Protein abundance in untreated primary human brain microvascular endothelial cells (24 h control) [1-229 of 4138]

Primary human brain microvascular endothelial cells, the cell type that lines brain capillaries and forms the blood–brain barrier, were grown on collagen and then kept for 24 hours in serum-free medium. They received only water as a vehicle, serving as the untreated reference for a morphine exposure study. Whole-cell lysates were digested and measured by data-independent acquisition mass spectrometry.

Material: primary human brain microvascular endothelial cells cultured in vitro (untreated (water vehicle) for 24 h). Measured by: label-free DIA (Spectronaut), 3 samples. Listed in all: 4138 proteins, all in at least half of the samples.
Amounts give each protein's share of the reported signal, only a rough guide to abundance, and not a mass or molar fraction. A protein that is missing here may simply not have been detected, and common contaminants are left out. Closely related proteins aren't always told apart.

| Gene | Amount (%) |
| --- | --- |
| VIM | 4.8 |
| ANXA2 | 1.6 |
| ACTB/ACTG1 | 1.6 |
| H4C1 | 1.5 |
| EEF1A1 | 1.4 |
| MYH9 | 1.2 |
| FLNB | 1.1 |
| TUBB4B | 1.1 |
| HSP90AB1 | 1.1 |
| PLEC | 1.1 |
| H2AC4/H2AC25/H2AC6 | 0.94 |
| TUBA1A | 0.91 |
| GAPDH | 0.9 |
| AHNAK | 0.86 |
| HSPA5 | 0.85 |
| HSPA8 | 0.79 |
| FLNA | 0.76 |
| LMNA | 0.72 |
| PKM | 0.68 |
| EEF2 | 0.62 |
| HSP90B1 | 0.59 |
| LGALS1 | 0.56 |
| ENO1 | 0.52 |
| TXNDC5 | 0.51 |
| HSPB1 | 0.51 |
| PDIA3 | 0.51 |
| H3C1/H3-3A/H3C15 | 0.5 |
| H2BC12/H2BC12L/H2BC5/… | 0.48 |
| ACTN1 | 0.45 |
| ANXA5 | 0.42 |
| TPI1 | 0.41 |
| LDHA | 0.41 |
| HSPA1A/HSPA1B | 0.4 |
| PRDX1 | 0.4 |
| P4HB | 0.39 |
| TGM2 | 0.39 |
| FASN | 0.38 |
| ALDOA | 0.37 |
| HSPD1 | 0.36 |
| NES | 0.36 |
| TLN1 | 0.36 |
| DYNC1H1 | 0.35 |
| MSN | 0.34 |
| ANXA1 | 0.34 |
| ATP5F1A | 0.34 |
| VCP | 0.33 |
| CLTC | 0.33 |
| ATP5F1B | 0.31 |
| CALR | 0.3 |
| HNRNPK | 0.3 |
| S100A6 | 0.29 |
| PPIA | 0.29 |
| RPS3 | 0.28 |
| RDX | 0.27 |
| HNRNPA2B1 | 0.27 |
| RACK1 | 0.27 |
| POTEJ | 0.25 |
| HSP90AA1 | 0.25 |
| KRT7 | 0.25 |
| TRAP1 | 0.25 |
| ANXA6 | 0.24 |
| EIF4A1 | 0.24 |
| SERPINH1 | 0.23 |
| PPIB | 0.23 |
| PFN1 | 0.22 |
| HSPE1 | 0.22 |
| TKT | 0.22 |
| CKAP4 | 0.22 |
| GANAB | 0.22 |
| TMSB4X | 0.22 |
| FLNC | 0.21 |
| VCL | 0.21 |
| ANPEP | 0.21 |
| SPTAN1 | 0.21 |
| NCL | 0.21 |
| HNRNPA1 | 0.2 |
| YWHAB | 0.2 |
| PDIA6 | 0.2 |
| PDIA4 | 0.2 |
| RPN1 | 0.2 |
| TUBB6 | 0.19 |
| EEF1G | 0.19 |
| YWHAZ | 0.19 |
| LDHB | 0.19 |
| CLIC1 | 0.19 |
| HSPG2 | 0.19 |
| PGK1 | 0.19 |
| RPS9 | 0.19 |
| TAGLN2 | 0.19 |
| MIF | 0.18 |
| IQGAP1 | 0.18 |
| CCT8 | 0.18 |
| MVP | 0.18 |
| SPTBN1 | 0.18 |
| MYOF | 0.18 |
| CFL1 | 0.18 |
| RPSA | 0.18 |
| CCT3 | 0.18 |
| TPM2 | 0.18 |
| RAN | 0.18 |
| HSPA9 | 0.17 |
| FSCN1 | 0.17 |
| SLC25A5 | 0.17 |
| MDH2 | 0.17 |
| PRKDC | 0.17 |
| UBA1 | 0.16 |
| ACLY | 0.16 |
| HNRNPC | 0.16 |
| RPS3A | 0.16 |
| RPS18 | 0.15 |
| MYL6 | 0.15 |
| RPS27A | 0.15 |
| ITGB1 | 0.15 |
| THBS1 | 0.15 |
| PRDX6 | 0.15 |
| WDR1 | 0.15 |
| RPS13 | 0.15 |
| SND1 | 0.15 |
| NME2 | 0.14 |
| CAVIN1 | 0.14 |
| PGD | 0.14 |
| RPLP2 | 0.14 |
| GDI2 | 0.14 |
| PABPC1 | 0.14 |
| HNRNPM | 0.14 |
| DHX9 | 0.14 |
| FKBP1A | 0.13 |
| ENO3 | 0.13 |
| DDX5 | 0.13 |
| EFTUD2 | 0.13 |
| ACTN4 | 0.13 |
| GSTP1 | 0.13 |
| RPL7 | 0.12 |
| MCAM | 0.12 |
| TPM4 | 0.12 |
| RPL12 | 0.12 |
| RPS16 | 0.12 |
| RPS25 | 0.12 |
| HYOU1 | 0.12 |
| RPS4X | 0.12 |
| HNRNPH1 | 0.12 |
| CANX | 0.12 |
| PLS3 | 0.11 |
| CD59 | 0.11 |
| COPA | 0.11 |
| TUFM | 0.11 |
| MYL6B | 0.11 |
| CTSB | 0.11 |
| HNRNPU | 0.11 |
| TPM3 | 0.11 |
| PCBP2 | 0.11 |
| YWHAE | 0.11 |
| CAPN2 | 0.11 |
| DPYSL2 | 0.11 |
| PFKP | 0.11 |
| CCT4 | 0.11 |
| CTNNA1 | 0.11 |
| STMN1 | 0.11 |
| MYL12B/MYL12A | 0.1 |
| RNH1 | 0.1 |
| ZYX | 0.1 |
| RPL27 | 0.1 |
| PGAM1 | 0.1 |
| PHB2 | 0.1 |
| PHB1 | 0.1 |
| DNAH5 | 0.1 |
| CALM1/CALM2/CALM3 | 0.1 |
| SH3BGRL3 | 0.099 |
| CAP1 | 0.099 |
| SRSF1 | 0.097 |
| RPS8 | 0.097 |
| GSTO1 | 0.097 |
| EEF1D | 0.097 |
| ITGA5 | 0.097 |
| STIP1 | 0.096 |
| RPS15A | 0.096 |
| ACTR3 | 0.096 |
| MYO1C | 0.095 |
| TUBB | 0.095 |
| XRCC6 | 0.095 |
| CCT2 | 0.095 |
| DDX39A | 0.095 |
| ILF3 | 0.094 |
| XRCC5 | 0.094 |
| TUBB3 | 0.094 |
| NPM1 | 0.094 |
| RPL13 | 0.094 |
| RPL30 | 0.094 |
| RPS19 | 0.093 |
| RPLP0 | 0.092 |
| G6PD | 0.091 |
| LRPPRC | 0.089 |
| KHSRP | 0.089 |
| SFPQ | 0.087 |
| MYH10 | 0.087 |
| TUBA4A | 0.086 |
| RPS14 | 0.086 |
| DDX3X | 0.086 |
| RAC1 | 0.086 |
| RPL10A | 0.086 |
| CCT6A | 0.085 |
| TCP1 | 0.084 |
| RAB11B | 0.082 |
| CAV1 | 0.082 |
| CALU | 0.082 |
| RPS20 | 0.082 |
| RPS11 | 0.082 |
| ATP1A1 | 0.081 |
| EIF5A | 0.081 |
| VAT1 | 0.08 |
| EPRS1 | 0.08 |
| PCBP1 | 0.08 |
| DDOST | 0.079 |
| RPL7A | 0.079 |
| MAP4 | 0.079 |
| CFL2 | 0.079 |
| MTHFD1 | 0.078 |
| RPS5 | 0.078 |
| PA2G4 | 0.078 |
| PRDX2 | 0.078 |
| GOSR2 | 0.078 |
| HDLBP | 0.078 |
| HADHA | 0.077 |
| TALDO1 | 0.077 |
| RCN1 | 0.077 |
| PDCD6IP | 0.076 |
| NONO | 0.076 |
| RRBP1 | 0.076 |
| PEBP1 | 0.076 |

Vimentin heads the list, followed by cytoskeletal proteins such as annexin A2, non-muscle myosin, filamins and plectin, alongside histones, chaperones and glycolytic enzymes. This is the typical profile of a proliferating cultured mesenchymal-type cell. Nestin and transglutaminase 2 rank highly, and both are commonly expressed by cultured endothelial cells.